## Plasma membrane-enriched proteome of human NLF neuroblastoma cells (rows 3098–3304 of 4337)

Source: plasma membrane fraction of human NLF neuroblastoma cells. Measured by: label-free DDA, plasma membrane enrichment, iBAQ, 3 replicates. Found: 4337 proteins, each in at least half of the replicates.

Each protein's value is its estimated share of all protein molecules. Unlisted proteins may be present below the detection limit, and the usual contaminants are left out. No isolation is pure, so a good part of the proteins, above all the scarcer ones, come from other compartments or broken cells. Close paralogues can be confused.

Dual specificity mitogen-activated protein kinase kinase 1 (MAP2K1) [Q02750]	6.6 ppm
Testis-expressed protein 10 (TEX10) [Q9NXF1]	6.6 ppm
Ubiquitin-conjugating enzyme E2 J2 (UBE2J2) [Q8N2K1]	6.6 ppm
Integrator complex assembly factor BRAT1 (BRAT1) [Q6PJG6]	6.6 ppm
Aminopeptidase B (RNPEP) [Q9H4A4]	6.6 ppm
Reticulon-4 receptor-like 2 (RTN4RL2) [Q86UN3]	6.6 ppm
Mannose-6-phosphate isomerase (MPI) [P34949]	6.6 ppm
G protein-coupled receptor kinase 5 (GRK5) [P34947]	6.6 ppm
General vesicular transport factor p115 (USO1) [O60763]	6.6 ppm
Dr1-associated corepressor (DRAP1) [Q14919]	6.6 ppm
Neuropilin-2 (NRP2) [O60462]	6.6 ppm
Dystrobrevin alpha (DTNA) [Q9Y4J8]	6.6 ppm
Dipeptidyl peptidase 3 (DPP3) [Q9NY33]	6.6 ppm
Transmembrane protein 209 (TMEM209) [Q96SK2]	6.5 ppm
Chronophin (PDXP) [Q96GD0]	6.5 ppm
Rho GTPase-activating protein 17 (ARHGAP17) [Q68EM7]	6.5 ppm
Galactocerebrosidase (GALC) [P54803]	6.5 ppm
Palmitoyltransferase ZDHHC15 (ZDHHC15) [Q96MV8]	6.5 ppm
UDP-glucose 4-epimerase (GALE) [Q14376]	6.5 ppm
Glyoxalase domain-containing protein 4 (GLOD4) [Q9HC38]	6.5 ppm
Colorectal mutant cancer protein (MCC) [P23508]	6.5 ppm
Glucocorticoid-induced transcript 1 protein (GLCCI1) [Q86VQ1]	6.5 ppm
Sorting nexin-5 (SNX5) [Q9Y5X3]	6.4 ppm
Afadin (AFDN) [P55196]	6.4 ppm
Long-chain fatty acid transport protein 6 (SLC27A6) [Q9Y2P4]	6.4 ppm
Rap1 GTPase-GDP dissociation stimulator 1 (RAP1GDS1) [P52306]	6.4 ppm
Centrosomal protein of 170 kDa (CEP170) [Q5SW79]	6.4 ppm
Striatin-4 (STRN4) [Q9NRL3]	6.4 ppm
Major facilitator superfamily domain-containing protein 10 (MFSD10) [Q14728]	6.4 ppm
Ubiquitin carboxyl-terminal hydrolase 19 (USP19) [O94966]	6.4 ppm
Voltage-dependent L-type calcium channel subunit beta-3 (CACNB3) [P54284]	6.4 ppm
Rotatin (RTTN) [Q86VV8]	6.4 ppm
U3 small nucleolar RNA-associated protein 4 homolog (UTP4) [Q969X6]	6.4 ppm
Retrotransposon-derived protein PEG10 (PEG10) [Q86TG7]	6.4 ppm
Mitochondrial pyruvate carrier 2 (MPC2) [O95563]	6.3 ppm
Chromobox protein homolog 1 (CBX1) [P83916]	6.3 ppm
Serine/threonine-protein kinase N2 (PKN2) [Q16513]	6.3 ppm
Spindle assembly abnormal protein 6 homolog (SASS6) [Q6UVJ0]	6.3 ppm
E3 SUMO-protein ligase RanBP2 (RANBP2) [P49792]	6.3 ppm
Microfibrillar-associated protein 1 (MFAP1) [P55081]	6.3 ppm
Nucleoporin Nup37 (NUP37) [Q8NFH4]	6.3 ppm
Protein O-linked-mannose beta-1,2-N-acetylglucosaminyltransferase 1 (POMGNT1) [Q8WZA1]	6.3 ppm
STE20-related kinase adapter protein beta (STRADB) [Q9C0K7]	6.3 ppm
Coiled-coil domain-containing protein 22 (CCDC22) [O60826]	6.3 ppm
CCR4-NOT transcription complex subunit 7 (CNOT7) [Q9UIV1]	6.2 ppm
Carbohydrate sulfotransferase 11 (CHST11) [Q9NPF2]	6.2 ppm
Proto-oncogene tyrosine-protein kinase receptor Ret (RET) [P07949]	6.2 ppm
Pleckstrin homology domain-containing family O member 1 (PLEKHO1) [Q53GL0]	6.2 ppm
Protein CDV3 homolog (CDV3) [Q9UKY7]	6.2 ppm
Transcriptional repressor p66-beta (GATAD2B) [Q8WXI9]	6.2 ppm
Inositol 1,4,5-trisphosphate-gated calcium channel ITPR1 (ITPR1) [Q14643]	6.2 ppm
Leucine-rich repeat and calponin homology domain-containing protein 4 (LRCH4) [O75427]	6.2 ppm
WD repeat-containing protein 35 (WDR35) [Q9P2L0]	6.2 ppm
Glycogen phosphorylase, brain form (PYGB) [P11216]	6.2 ppm
Serine/threonine-protein kinase mTOR (MTOR) [P42345]	6.2 ppm
L-aminoadipate-semialdehyde dehydrogenase-phosphopantetheinyl transferase (AASDHPPT) [Q9NRN7]	6.2 ppm
Glutaminyl-peptide cyclotransferase-like protein (QPCTL) [Q9NXS2]	6.2 ppm
E3 ubiquitin-protein ligase UBR4 (UBR4) [Q5T4S7]	6.2 ppm
NSFL1 cofactor p47 (NSFL1C) [Q9UNZ2]	6.2 ppm
Unconventional myosin-IXb (MYO9B) [Q13459]	6.2 ppm
ATP-dependent RNA helicase DHX30 (DHX30) [Q7L2E3]	6.1 ppm
Type 2 lactosamine alpha-2,3-sialyltransferase (ST3GAL6) [Q9Y274]	6.1 ppm
COMM domain-containing protein 5 (COMMD5) [Q9GZQ3]	6.1 ppm
Small ribosomal subunit protein mS25 (MRPS25) [P82663]	6.1 ppm
Nuclear pore complex protein Nup98-Nup96 (NUP98) [P52948]	6.1 ppm
CDK5 and ABL1 enzyme substrate 1 (CABLES1) [Q8TDN4]	6.1 ppm
Sphingomyelin phosphodiesterase 4 (SMPD4) [Q9NXE4]	6.1 ppm
Kinesin-like protein KIF26A (KIF26A) [Q9ULI4]	6.1 ppm
Acetyl-CoA carboxylase 1 (ACACA) [Q13085]	6.1 ppm
Vacuolar protein sorting-associated protein 4B (VPS4B) [O75351]	6.1 ppm
Arylsulfatase L (ARSL) [P51690]	6.1 ppm
Zinc finger RNA-binding protein (ZFR) [Q96KR1]	6.1 ppm
ADP-ribosylation factor-like protein 6 (ARL6) [Q9H0F7]	6 ppm
DNA polymerase delta catalytic subunit (POLD1) [P28340]	6 ppm
Serine hydroxymethyltransferase, mitochondrial (SHMT2) [P34897]	6 ppm
Calmin (CLMN) [Q96JQ2]	6 ppm
Protein disulfide isomerase CRELD1 (CRELD1) [Q96HD1]	6 ppm
Coiled-coil domain-containing protein 85C (CCDC85C) [A6NKD9]	6 ppm
Serine/threonine-protein phosphatase 4 catalytic subunit (PPP4C) [P60510]	6 ppm
von Willebrand factor A domain-containing protein 3B (VWA3B) [Q502W6]	6 ppm
RalBP1-associated Eps domain-containing protein 1 (REPS1) [Q96D71]	6 ppm
Beta-arrestin-2 (ARRB2) [P32121]	6 ppm
CCR4-NOT transcription complex subunit 1 (CNOT1) [A5YKK6]	6 ppm
Bis(monoacylglycero)phosphate synthase CLN5 (CLN5) [O75503]	6 ppm
Collagen alpha-3(VI) chain (COL6A3) [P12111]	6 ppm
FAD synthase (FLAD1) [Q8NFF5]	6 ppm
Long-chain fatty acid transport protein 4 (SLC27A4) [Q6P1M0]	6 ppm
Signal recognition particle subunit SRP54 (SRP54) [P61011]	6 ppm
Cyclin-dependent kinase 2-associated protein 1 (CDK2AP1) [O14519]	6 ppm
U4/U6 small nuclear ribonucleoprotein Prp4 (PRPF4) [O43172]	6 ppm
CaM kinase-like vesicle-associated protein (CAMKV) [Q8NCB2]	6 ppm
Centrin-2 (CETN2) [P41208]	6 ppm
Paired amphipathic helix protein Sin3a (SIN3A) [Q96ST3]	5.9 ppm
Transportin-2 (TNPO2) [O14787]	5.9 ppm
Sarcolemmal membrane-associated protein (SLMAP) [Q14BN4]	5.9 ppm
SRSF protein kinase 2 (SRPK2) [P78362]	5.9 ppm
DENN domain-containing protein 11 (DENND11) [A4D1U4]	5.9 ppm
RNA-binding protein FXR2 (FXR2) [P51116]	5.9 ppm
Leucine zipper protein 1 (LUZP1) [Q86V48]	5.9 ppm
Sodium/potassium-transporting ATPase subunit alpha-2 (ATP1A2) [P50993]	5.9 ppm
Serine/threonine-protein kinase 3 (STK3) [Q13188]	5.9 ppm
Copine-2 (CPNE2) [Q96FN4]	5.9 ppm
Importin subunit alpha-4 (KPNA3) [O00505]	5.9 ppm
Gamma-tubulin complex component 2 (TUBGCP2) [Q9BSJ2]	5.8 ppm
Cytosolic Fe-S cluster assembly factor NUBP2 (NUBP2) [Q9Y5Y2]	5.8 ppm
BAR/IMD domain-containing adapter protein 2-like 1 (BAIAP2L1) [Q9UHR4]	5.8 ppm
Serine/arginine repetitive matrix protein 2 (SRRM2) [Q9UQ35]	5.8 ppm
Mitochondrial import inner membrane translocase subunit TIM14 (DNAJC19) [Q96DA6]	5.8 ppm
eEF1A lysine and N-terminal methyltransferase (METTL13) [Q8N6R0]	5.8 ppm
Sorting nexin-13 (SNX13) [Q9Y5W8]	5.8 ppm
Vacuolar protein sorting-associated protein 26C (VPS26C) [O14972]	5.8 ppm
Phosphoribosyl pyrophosphate synthase-associated protein 1 (PRPSAP1) [Q14558]	5.8 ppm
Pre-mRNA-splicing factor 38A (PRPF38A) [Q8NAV1]	5.8 ppm
TIP41-like protein (TIPRL) [O75663]	5.8 ppm
Carboxypeptidase E (CPE) [P16870]	5.8 ppm
Protein phosphatase 1B (PPM1B) [O75688]	5.8 ppm
Neurabin-2 (PPP1R9B) [Q96SB3]	5.7 ppm
3-ketoacyl-CoA thiolase, peroxisomal (ACAA1) [P09110]	5.7 ppm
Nuclear pore complex protein Nup214 (NUP214) [P35658]	5.7 ppm
Neutral amino acid uniporter 4 (SLC36A4) [Q6YBV0]	5.7 ppm
THO complex subunit 3 (THOC3) [Q96J01]	5.7 ppm
Carbohydrate sulfotransferase 12 (CHST12) [Q9NRB3]	5.7 ppm
Kinesin-like protein KIF1A (KIF1A) [Q12756]	5.7 ppm
PDZ and LIM domain protein 3 (PDLIM3) [Q53GG5]	5.7 ppm
G protein-coupled receptor kinase 6 (GRK6) [P43250]	5.7 ppm
Suppressor of tumorigenicity 7 protein (ST7) [Q9NRC1]	5.7 ppm
Ubiquitin carboxyl-terminal hydrolase MINDY-2 (MINDY2) [Q8NBR6]	5.6 ppm
Endonuclease domain-containing 1 protein (ENDOD1) [O94919]	5.6 ppm
Microfibril-associated glycoprotein 3 (MFAP3) [P55082]	5.6 ppm
Ubiquitin-like domain-containing CTD phosphatase 1 (UBLCP1) [Q8WVY7]	5.6 ppm
Pigment epithelium-derived factor (SERPINF1) [P36955]	5.6 ppm
Nuclear pore complex protein Nup107 (NUP107) [P57740]	5.6 ppm
Suppressor of SWI4 1 homolog (PPAN) [Q9NQ55]	5.6 ppm
Serine/threonine-protein kinase PAK 1 (PAK1) [Q13153]	5.6 ppm
Large ribosomal subunit protein mL55 (MRPL55) [Q7Z7F7]	5.6 ppm
Multivesicular body subunit 12B (MVB12B) [Q9H7P6]	5.6 ppm
Protein SCO2 homolog, mitochondrial (SCO2) [O43819]	5.6 ppm
UNC93-like protein MFSD11 (MFSD11) [O43934]	5.6 ppm
Electron transfer flavoprotein subunit beta (ETFB) [P38117]	5.6 ppm
Inactive hydroxysteroid dehydrogenase-like protein 1 (HSDL1) [Q3SXM5]	5.6 ppm
U4/U6 small nuclear ribonucleoprotein Prp3 (PRPF3) [O43395]	5.6 ppm
TLR4 interactor with leucine rich repeats (TRIL) [Q7L0X0]	5.5 ppm
DCC-interacting protein 13-beta (APPL2) [Q8NEU8]	5.5 ppm
Deubiquitinase OTUD6B (OTUD6B) [Q8N6M0]	5.5 ppm
Zinc finger C2HC domain-containing protein 1A (ZC2HC1A) [Q96GY0]	5.5 ppm
High mobility group protein 20A (HMG20A) [Q9NP66]	5.5 ppm
Proline-, glutamic acid- and leucine-rich protein 1 (PELP1) [Q8IZL8]	5.5 ppm
Diphosphoinositol polyphosphate phosphohydrolase 3-alpha (NUDT10) [Q8NFP7]	5.5 ppm
Transcriptional repressor CTCF (CTCF) [P49711]	5.5 ppm
Nucleolar transcription factor 1 (UBTF) [P17480]	5.5 ppm
Metaxin-3 (MTX3) [Q5HYI7]	5.5 ppm
Bile salt export pump (ABCB11) [O95342]	5.5 ppm
Plexin-B1 (PLXNB1) [O43157]	5.5 ppm
Structural maintenance of chromosomes protein 3 (SMC3) [Q9UQE7]	5.5 ppm
Bifunctional arginine demethylase and lysyl-hydroxylase JMJD6 (JMJD6) [Q6NYC1]	5.4 ppm
Symplekin (SYMPK) [Q92797]	5.4 ppm
Fibronectin (FN1) [P02751]	5.4 ppm
Transcription factor p65 (RELA) [Q04206]	5.4 ppm
Calcium-binding and coiled-coil domain-containing protein 2 (CALCOCO2) [Q13137]	5.4 ppm
Methionine aminopeptidase 1 (METAP1) [P53582]	5.4 ppm
Cytotoxic granule associated RNA binding protein TIA1 (TIA1) [P31483]	5.4 ppm
Adenine phosphoribosyltransferase (APRT) [P07741]	5.4 ppm
Protein FAM210A (FAM210A) [Q96ND0]	5.4 ppm
DNA-directed RNA polymerase II subunit RPB3 (POLR2C) [P19387]	5.4 ppm
WW domain-containing oxidoreductase (WWOX) [Q9NZC7]	5.4 ppm
Importin subunit alpha-5 (KPNA1) [P52294]	5.4 ppm
Ubiquitin-conjugating enzyme E2 J1 (UBE2J1) [Q9Y385]	5.4 ppm
Negative elongation factor E (NELFE) [P18615]	5.4 ppm
Rho-associated protein kinase 2 (ROCK2) [O75116]	5.4 ppm
Ceramide glucosyltransferase (UGCG) [Q16739]	5.4 ppm
Pre-mRNA 3'-end-processing factor FIP1 (FIP1L1) [Q6UN15]	5.4 ppm
TBC1 domain family member 10B (TBC1D10B) [Q4KMP7]	5.4 ppm
Activating signal cointegrator 1 (TRIP4) [Q15650]	5.4 ppm
Unconventional prefoldin RPB5 interactor 1 (URI1) [O94763]	5.4 ppm
Protein SON (SON) [P18583]	5.4 ppm
Exostosin-2 (EXT2) [Q93063]	5.3 ppm
Arfaptin-1 (ARFIP1) [P53367]	5.3 ppm
Dystrophin (DMD) [P11532]	5.3 ppm
Cytochrome c oxidase assembly factor 7 (COA7) [Q96BR5]	5.3 ppm
Exocyst complex component 7 (EXOC7) [Q9UPT5]	5.3 ppm
Metalloreductase STEAP3 (STEAP3) [Q658P3]	5.3 ppm
Noelin-2 (OLFM2) [O95897]	5.3 ppm
GPN-loop GTPase 1 (GPN1) [Q9HCN4]	5.3 ppm
Zinc finger protein ZPR1 (ZPR1) [O75312]	5.3 ppm
Leucine zipper transcription factor-like protein 1 (LZTFL1) [Q9NQ48]	5.3 ppm
F-box-like/WD repeat-containing protein TBL1XR1 (TBL1XR1) [Q9BZK7]	5.3 ppm
Elongator complex protein 2 (ELP2) [Q6IA86]	5.3 ppm
Phospholipase A-2-activating protein (PLAA) [Q9Y263]	5.2 ppm
Dihydropteridine reductase (QDPR) [P09417]	5.2 ppm
Neuronal acetylcholine receptor subunit beta-4 (CHRNB4) [P30926]	5.2 ppm
Guanine nucleotide-binding protein subunit alpha-12 (GNA12) [Q03113]	5.2 ppm
Nucleolar and coiled-body phosphoprotein 1 (NOLC1) [Q14978]	5.2 ppm
Rabankyrin-5 (ANKFY1) [Q9P2R3]	5.2 ppm
HCLS1-binding protein 3 (HS1BP3) [Q53T59]	5.2 ppm
Xaa-Pro aminopeptidase 1 (XPNPEP1) [Q9NQW7]	5.2 ppm
Alpha-N-acetyl-neuraminyl-2,3-beta-galactosyl-1,3-N-acetyl-galactosaminide alpha-2,6-sialyltransferase (ST6GALNAC4) [Q9H4F1]	5.2 ppm
Probable bifunctional dTTP/UTP pyrophosphatase/methyltransferase protein (ASMTL) [O95671]	5.2 ppm
Dihydrofolate reductase (DHFR) [P00374]	5.2 ppm
Acetyl-CoA acetyltransferase, mitochondrial (ACAT1) [P24752]	5.2 ppm
ATP-dependent DNA/RNA helicase DHX36 (DHX36) [Q9H2U1]	5.2 ppm
EKC/KEOPS complex subunit TP53RK (TP53RK) [Q96S44]	5.2 ppm
Mitotic spindle assembly checkpoint protein MAD2A (MAD2L1) [Q13257]	5.2 ppm
Follistatin-related protein 1 (FSTL1) [Q12841]	5.1 ppm
F-box/LRR-repeat protein 12 (FBXL12) [Q9NXK8]	5.1 ppm
Ceramide synthase 5 (CERS5) [Q8N5B7]	5.1 ppm
Regulator of microtubule dynamics protein 2 (RMDN2) [Q96LZ7]	5.1 ppm
Transmembrane protein 59-like (TMEM59L) [Q9UK28]	5.1 ppm